# Macaca fascicularis DMTN (Dematin actin binding protein)

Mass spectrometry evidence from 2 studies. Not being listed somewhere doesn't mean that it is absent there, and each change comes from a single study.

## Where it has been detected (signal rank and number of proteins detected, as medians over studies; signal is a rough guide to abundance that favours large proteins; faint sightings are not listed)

cerebral cortex | #970 of 5300 (1 study)
spinal cord | #1700 of 5200 (1 study)

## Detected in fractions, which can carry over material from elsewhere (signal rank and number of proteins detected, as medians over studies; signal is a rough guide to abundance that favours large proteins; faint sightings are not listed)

cerebral cortex, synaptosomes | #350 of 7900 (1 study)